Plasmodium falciparum PF3D7_1452100 Leucine-rich repeat protein

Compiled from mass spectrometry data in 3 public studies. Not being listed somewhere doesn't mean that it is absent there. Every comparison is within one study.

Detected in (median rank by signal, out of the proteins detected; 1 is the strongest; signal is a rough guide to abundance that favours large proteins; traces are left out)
cultured cells: rank 2000 of 3500 (1 study)
gametocytes: rank 2500 of 4300 (1 study)
asexual blood stage (Plasmodium falciparum with Homo sapiens): rank 3900 of 5900 (1 study)